Title: VMA7 (V-type proton ATPase subunit F) in Saccharomyces cerevisiae

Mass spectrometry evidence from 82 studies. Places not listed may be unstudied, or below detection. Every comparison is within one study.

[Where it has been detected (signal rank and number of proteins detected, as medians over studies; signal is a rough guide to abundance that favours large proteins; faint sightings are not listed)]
colonies [#400 of 2500 (1 study)]
cultured cells [#920 of 3100 (75 studies, middle half 600 to 1200)]
meiotic cells [#1500 of 2600 (1 study)]

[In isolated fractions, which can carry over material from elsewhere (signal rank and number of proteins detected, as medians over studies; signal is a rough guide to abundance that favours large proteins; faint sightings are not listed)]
cultured cells, vacuoles [#84 of 2000 (2 studies, 41 to 130)]
cultured cells, 6,000 g pellet [#260 of 4000 (1 study)]
cultured cells, cytosol [#280 of 2600 (1 study)]
cultured cells, 12,000 g pellet [#330 of 3600 (1 study)]
cultured cells, 1,000 g pellet [#400 of 3900 (1 study)]
cultured cells, 3,000 g pellet [#400 of 3900 (1 study)]
cultured cells, 24,000 g pellet [#470 of 3400 (1 study)]
cultured cells, nucleus [#630 of 3300 (1 study)]
cultured cells, soluble fraction [#660 of 2700 (2 studies, 620 to 700)]
cultured cells, 78,000 g pellet [#780 of 2800 (1 study)]

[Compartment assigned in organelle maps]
vacuole [yeast cells]

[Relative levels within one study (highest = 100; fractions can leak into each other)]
fractions of cultured cells: ER membranes, Rtn1 immunoisolation 100, whole 59, crude membranes 20, carbonate-washed membranes 7
fractions of cultured cells: 30 kDa filter retentate 100, 50 kDa filter retentate 61, 100 kDa filter retentate 50
fractions of cultured cells: 6,000 g pellet 100, cytosol 91, 3,000 g pellet 76, 1,000 g pellet 71, down to 78,000 g pellet 14

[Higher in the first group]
Zeocin vs untreated, in wild-type cells, in chromatin fraction of alpha-factor G1-arrested Saccharomyces cerevisiae cells: 1.3× (n=3)
42 °C for 60 min vs 25 °C, Hsf1-depleted Msn2/4-deleted cells, in Saccharomyces cerevisiae cells: 2.9× (n=3)
37 °C for 60 min vs 25 °C, Hsf1-depleted Msn2/4-deleted cells, in Saccharomyces cerevisiae cells: 2.3× (n=3)
Hsf1 depletion with Msn2/Msn4 deletion vs control strain, at 37 °C for 30 min, in Saccharomyces cerevisiae anchor-away strain cells: 3× (n=3)
desiccated and rehydrated soluble fraction vs total lysate, in clarified lysate of Saccharomyces cerevisiae BY4742 cells from log-phase culture: 1.7× (n=3)
FAS2 promoter and 5' UTR swap vs wild type, in baker's yeast cells: 1.7× (n=4)

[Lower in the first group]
42 °C for 30 min then recovery at 25 °C vs 25 °C, in soluble fraction of Saccharomyces cerevisiae cultures: 3× (n=3)
nocodazole mitotic arrest (90 min) vs early S-phase (30 min) after release from G1, in W303 Saccharomyces cerevisiae cells synchronized in G1 with alpha factor and released: 1.3× (n=3)
oleate vs glucose as carbon source, in whole cells of Saccharomyces cerevisiae strain BY4741: 1.6× (n=4)